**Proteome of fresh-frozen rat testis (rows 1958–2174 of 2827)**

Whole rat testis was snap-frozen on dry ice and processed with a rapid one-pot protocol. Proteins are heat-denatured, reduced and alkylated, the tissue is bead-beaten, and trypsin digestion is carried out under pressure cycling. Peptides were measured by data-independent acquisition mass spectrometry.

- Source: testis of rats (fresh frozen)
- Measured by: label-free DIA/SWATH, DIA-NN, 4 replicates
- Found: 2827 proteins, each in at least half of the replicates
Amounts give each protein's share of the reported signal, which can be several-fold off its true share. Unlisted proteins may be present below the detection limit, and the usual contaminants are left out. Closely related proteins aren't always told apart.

- Ndufa11 NADH dehydrogenase [ubiquinone] 1 alpha subcomplex subunit 11	29 ppm
- Gna13 Guanine nucleotide-binding protein subunit alpha-13	29 ppm
- Gtpbp3 5-taurinomethyluridine-[tRNA] synthase subunit GTPB3, mitochondrial	29 ppm
- Map1s Microtubule-associated protein 1S	28 ppm
- Ephx2 Bifunctional epoxide hydrolase 2	28 ppm
- Samd4a Protein Smaug homolog 1	28 ppm
- Cyth2 Cytohesin-2	28 ppm
- Gas7 Growth arrest-specific protein 7	28 ppm
- Yrdc Threonylcarbamoyl-AMP synthase	28 ppm
- Tektl1 Tektin-like protein 1	28 ppm
- Snapin SNARE-associated protein Snapin	28 ppm
- Ubqlnl Ubiquilin-like protein	28 ppm
- Chkb Choline/ethanolamine kinase	28 ppm
- Myo1d Unconventional myosin-Id	28 ppm
- Ift80 Intraflagellar transport protein 80 homolog	28 ppm
- Gnl3 Guanine nucleotide-binding protein-like 3	28 ppm
- Bckdhb 2-oxoisovalerate dehydrogenase subunit beta, mitochondrial	28 ppm
- Ctbp2 C-terminal-binding protein 2	28 ppm
- Hemgn Hemogen	28 ppm
- Acbd5 Acyl-CoA-binding domain-containing protein 5	28 ppm
- Gtf2b Transcription initiation factor IIB	28 ppm
- Tor1aip2 Torsin-1A-interacting protein 2	28 ppm
- Sparc SPARC	28 ppm
- Parva Alpha-parvin	28 ppm
- Supv3l1 ATP-dependent RNA helicase SUPV3L1, mitochondrial	28 ppm
- Cpsf4 Cleavage and polyadenylation specificity factor subunit 4	28 ppm
- Sgf29 SAGA-associated factor 29	28 ppm
- Hmbs Porphobilinogen deaminase	27 ppm
- Mipep Mitochondrial intermediate peptidase	27 ppm
- Mcts1 Malignant T-cell-amplified sequence 1	27 ppm
- Palld Palladin	27 ppm
- Abi1 Abl interactor 1	27 ppm
- Mt-nd5 NADH-ubiquinone oxidoreductase chain 5	27 ppm
- Itpr1 Inositol 1,4,5-trisphosphate-gated calcium channel ITPR1	27 ppm
- Nf1 Neurofibromin	27 ppm, found in 3 of 4
- Ctnnb1 Catenin beta-1	27 ppm
- Rnf114 E3 ubiquitin-protein ligase RNF114	27 ppm
- Aarsd1 Alanyl-tRNA editing protein Aarsd1	27 ppm
- Cpne1 Copine-1	27 ppm
- Bpnt2 Golgi-resident adenosine 3',5'-bisphosphate 3'-phosphatase	27 ppm
- Lypla2 Acyl-protein thioesterase 2	27 ppm
- Ddx21 Nucleolar RNA helicase 2	27 ppm
- Hras/Nras GTPase HRas	27 ppm
- Polr2e DNA-directed RNA polymerases I, II, and III subunit RPABC1	27 ppm
- Rab12 Ras-related protein Rab-12	27 ppm
- Exoc2 Exocyst complex component 2	27 ppm
- Csrp2 Cysteine and glycine-rich protein 2	27 ppm
- Psmb10 Proteasome subunit beta type-10	27 ppm
- Coq8a Atypical kinase COQ8A, mitochondrial	27 ppm
- Flot2 Flotillin-2	27 ppm
- Mapk8ip3 C-Jun-amino-terminal kinase-interacting protein 3	27 ppm
- Spacdr Sperm acrosome developmental regulator	27 ppm
- Rab3gap1 Rab3 GTPase-activating protein catalytic subunit	27 ppm
- Zw10 Centromere/kinetochore protein zw10 homolog	27 ppm
- Rmdn1 Regulator of microtubule dynamics protein 1	27 ppm
- Shtn1 Shootin-1	27 ppm
- H1-7 Testis-specific H1 histone	26 ppm
- Nsdhl Sterol-4-alpha-carboxylate 3-dehydrogenase, decarboxylating	26 ppm
- Mrpl37 Large ribosomal subunit protein mL37	26 ppm
- Agps Alkyldihydroxyacetonephosphate synthase, peroxisomal	26 ppm
- Ube2f NEDD8-conjugating enzyme UBE2F	26 ppm
- Dcakd Dephospho-CoA kinase domain-containing protein	26 ppm
- Yap1 Transcriptional coactivator YAP1	26 ppm
- Sdcbp Syntenin-1	26 ppm
- Pnpo Pyridoxine-5'-phosphate oxidase	26 ppm
- Iws1 Protein IWS1 homolog	26 ppm
- Mff Mitochondrial fission factor	26 ppm
- Nup155 Nuclear pore complex protein Nup155	26 ppm
- Mybbp1a Myb-binding protein 1A	26 ppm
- Ylpm1 YLP motif-containing protein 1	26 ppm
- Mycbpap MYCBP-associated protein	26 ppm
- Nup54 Nuclear pore complex protein Nup54	26 ppm
- Faah Fatty-acid amide hydrolase 1	26 ppm
- Cyp27a1 Sterol 26-hydroxylase, mitochondrial	26 ppm
- Psmb8 Proteasome subunit beta type-8	26 ppm
- Maob Amine oxidase [flavin-containing] B	26 ppm
- Fhit Bis(5'-adenosyl)-triphosphatase	26 ppm
- B0BNC9 Quinone oxidoreductase-like protein 2	26 ppm
- Nup98 Nuclear pore complex protein Nup98-Nup96	26 ppm
- Rtn1 Reticulon-1	26 ppm
- Atp5if1 ATPase inhibitor, mitochondrial	26 ppm
- Mapkapk3 MAP kinase-activated protein kinase 3	26 ppm
- Hspa13 Heat shock 70 kDa protein 13	26 ppm
- Inppl1 Phosphatidylinositol 3,4,5-trisphosphate 5-phosphatase 2	26 ppm
- Npl N-acetylneuraminate lyase	26 ppm
- Mbnl2 Muscleblind-like protein 2	26 ppm
- Rabac1 Prenylated Rab acceptor protein 1	26 ppm
- Rnf40 E3 ubiquitin-protein ligase BRE1B	26 ppm
- Apcs Serum amyloid P-component	26 ppm
- Bloc1s1 Biogenesis of lysosome-related organelles complex 1 subunit 1	26 ppm
- Sec11a Signal peptidase complex catalytic subunit SEC11A	26 ppm
- Nubp1 Cytosolic Fe-S cluster assembly factor NUBP1	26 ppm
- Slc16a7 Monocarboxylate transporter 2	25 ppm
- Aasdhppt L-aminoadipate-semialdehyde dehydrogenase-phosphopantetheinyl transferase	25 ppm
- Klhl10 Kelch-like protein 10	25 ppm
- Map1lc3a Microtubule-associated protein 1 light chain 3 alpha	25 ppm
- Golga2 Golgin subfamily A member 2	25 ppm
- Osgep tRNA N6-adenosine threonylcarbamoyltransferase	25 ppm
- Sts Steryl-sulfatase	25 ppm
- Cmbl Carboxymethylenebutenolidase homolog	25 ppm
- Dnajc17 DnaJ homolog subfamily C member 17	25 ppm
- Gsk3b Glycogen synthase kinase-3 beta	25 ppm
- Tmed5 Transmembrane emp24 domain-containing protein 5	25 ppm
- Nup85 Nuclear pore complex protein Nup85	25 ppm
- Ptpn23 Tyrosine-protein phosphatase non-receptor type 23	25 ppm
- Rai14 Ankycorbin	25 ppm
- Oplah 5-oxoprolinase	25 ppm
- Dync1i1 Cytoplasmic dynein 1 intermediate chain 1	25 ppm
- Lamp5 Lysosome-associated membrane glycoprotein 5	25 ppm, found in 2 of 4
- Eif2b1 Translation initiation factor eIF2B subunit alpha	25 ppm
- Eps8 Epidermal growth factor receptor kinase substrate 8	25 ppm
- P08932 T-kininogen 2	25 ppm
- Uimc1 BRCA1-A complex subunit RAP80	25 ppm
- Ier3ip1 Immediate early response 3-interacting protein 1	25 ppm
- Atp6v0a1 V-type proton ATPase 116 kDa subunit a 1	25 ppm
- Exoc5 Exocyst complex component 5	25 ppm
- Dnaaf3 Dynein axonemal assembly factor 3	25 ppm
- Mfn2 Mitofusin-2	25 ppm
- Smarce1 SWI/SNF-related matrix-associated actin-dependent regulator of chromatin subfamily E member 1	25 ppm
- Sart1 U4/U6.U5 tri-snRNP-associated protein 1	24 ppm
- Exoc8 Exocyst complex component 8	24 ppm
- Fnta Protein farnesyltransferase/geranylgeranyltransferase type-1 subunit alpha	24 ppm
- Tprn Taperin	24 ppm
- Smad5 Mothers against decapentaplegic homolog 5	24 ppm
- Tsc22d3 TSC22 domain family protein 3	24 ppm, found in 3 of 4
- Rhot2 Mitochondrial Rho GTPase 2	24 ppm
- Strn Striatin	24 ppm
- Thtpa Thiamine-triphosphatase	24 ppm
- Ttgn1 Trans-Golgi network integral membrane protein TGN38	24 ppm
- Csk Tyrosine-protein kinase CSK	24 ppm
- Exoc3 Exocyst complex component 3	24 ppm
- Necap1 Adaptin ear-binding coat-associated protein 1	24 ppm
- Ribc1 RIB43A-like with coiled-coils protein 1	24 ppm, found in 3 of 4
- Abhd12 Lysophosphatidylserine lipase ABHD12	24 ppm
- Golga4 Golgin subfamily A member 4	24 ppm
- Aqp7 Aquaporin-7	24 ppm
- Borcs6 BLOC-1-related complex subunit 6	24 ppm
- Dhrs7b Dehydrogenase/reductase SDR family member 7B	24 ppm
- Dut Deoxyuridine 5'-triphosphate nucleotidohydrolase	24 ppm
- Arfgef1/Arfgef2 Brefeldin A-inhibited guanine nucleotide-exchange protein 1	24 ppm
- Sbno1 Protein strawberry notch homolog 1	24 ppm
- Vamp8 Vesicle-associated membrane protein 8	24 ppm
- Gpsm1 G-protein-signaling modulator 1	24 ppm
- Rab3ip Rab-3A-interacting protein	24 ppm, found in 3 of 4
- Coq5 2-methoxy-6-polyprenyl-1,4-benzoquinol methylase, mitochondrial	24 ppm
- Trappc2l Trafficking protein particle complex subunit 2-like protein	24 ppm
- Uqcc2 Ubiquinol-cytochrome-c reductase complex assembly factor 2	24 ppm
- Zc3h18 Zinc finger CCCH domain-containing protein 18	23 ppm
- Vps28 Vacuolar protein sorting-associated protein 28 homolog	23 ppm
- Akap7 A-kinase anchor protein 7 isoforms delta and gamma	23 ppm, found in 2 of 4
- Mfn1 Mitofusin-1	23 ppm
- Mcfd2 Multiple coagulation factor deficiency protein 2 homolog	23 ppm
- Naa25 N-alpha-acetyltransferase 25, NatB auxiliary subunit	23 ppm
- Pycr3 Pyrroline-5-carboxylate reductase 3	23 ppm
- Arfgap2 ADP-ribosylation factor GTPase-activating protein 2	23 ppm
- Myo1b Unconventional myosin-Ib	23 ppm
- Msi1 RNA-binding protein Musashi homolog 1	23 ppm
- Vcam1 Vascular cell adhesion protein 1	23 ppm
- Rbm5 RNA-binding protein 5	23 ppm
- Smpd2 Sphingomyelin phosphodiesterase 2	23 ppm
- Epn1 Epsin-1	23 ppm
- Rab4a Ras-related protein Rab-4A	23 ppm
- Cstf1 Cleavage stimulation factor subunit 1	23 ppm
- Fbxo3 F-box only protein 3	23 ppm
- Sec14l2 SEC14-like protein 2	23 ppm
- Grb14 Growth factor receptor-bound protein 14	23 ppm
- Scarb1 Scavenger receptor class B member 1	23 ppm
- Wipf3 WAS/WASL-interacting protein family member 3	23 ppm
- Tgfb1i1 Transforming growth factor beta-1-induced transcript 1 protein	23 ppm
- Lmod1 Leiomodin-1	23 ppm
- Gak Cyclin-G-associated kinase	23 ppm
- Calcoco1 Calcium-binding and coiled-coil domain-containing protein 1	23 ppm, found in 3 of 4
- Wdr26 WD repeat-containing protein 26	23 ppm
- Vps52 Vacuolar protein sorting-associated protein 52 homolog	23 ppm
- Slc2a1 Solute carrier family 2, facilitated glucose transporter member 1	23 ppm
- Synj1 Synaptojanin-1	23 ppm
- Polb DNA polymerase beta	23 ppm
- S100a11 Protein S100-A11	23 ppm
- Mob1a MOB kinase activator 1A	23 ppm
- Nup153 Nuclear pore complex protein Nup153	23 ppm
- Prpf38b Pre-mRNA-splicing factor 38B	23 ppm
- Mme Neprilysin	23 ppm
- Rpa2 Replication protein A 32 kDa subunit	23 ppm
- Grn Progranulin	23 ppm
- Magmas-ps1 Mitochondrial import inner membrane translocase subunit TIM16	23 ppm
- Nxf1 Nuclear RNA export factor 1	23 ppm
- Dvl1 Segment polarity protein dishevelled homolog DVL-1	23 ppm
- Parg Poly(ADP-ribose) glycohydrolase	23 ppm
- Spata31f3 Protein SPATA31F3	23 ppm
- Chmp5 Charged multivesicular body protein 5	23 ppm, found in 3 of 4
- Gpt Alanine aminotransferase 1	22 ppm, found in 2 of 4
- Xpnpep3 Xaa-Pro aminopeptidase 3	22 ppm
- Plpp3 Phospholipid phosphatase 3	22 ppm
- Dad1 Dolichyl-diphosphooligosaccharide--protein glycosyltransferase subunit DAD1	22 ppm
- Kifbp KIF-binding protein	22 ppm
- Prkag1 5'-AMP-activated protein kinase subunit gamma-1	22 ppm
- Tmem109 Voltage-gated monoatomic cation channel TMEM109	22 ppm
- Trpv4 Transient receptor potential cation channel subfamily V member 4	22 ppm
- Cpd Carboxypeptidase D	22 ppm
- Cdc42bpb Serine/threonine-protein kinase MRCK beta	22 ppm
- Dpyd Dihydropyrimidine dehydrogenase [NADP(+)]	22 ppm
- Mettl26 Methyltransferase-like 26	22 ppm
- Plcd1 1-phosphatidylinositol 4,5-bisphosphate phosphodiesterase delta-1	22 ppm
- Mcam Cell surface glycoprotein MUC18	22 ppm
- Vac14 Protein VAC14 homolog	22 ppm
- Mrps26 Small ribosomal subunit protein mS26	22 ppm
- Mri1 Methylthioribose-1-phosphate isomerase	22 ppm
- Timm10 Mitochondrial import inner membrane translocase subunit Tim10	22 ppm
- Calb2 Calretinin	22 ppm
- Rock2 Rho-associated protein kinase 2	22 ppm
- Stxbp2 Syntaxin-binding protein 2	22 ppm
- Itga1 Integrin alpha-1	22 ppm
- Ptpn9 Tyrosine-protein phosphatase non-receptor type 9	22 ppm
- Ddi1 Protein DDI1 homolog 1	22 ppm
- Ctsk Cathepsin K	22 ppm, found in 3 of 4
- Emc2 ER membrane protein complex subunit 2	22 ppm
- Vti1b Vesicle transport through interaction with t-SNAREs homolog 1B	22 ppm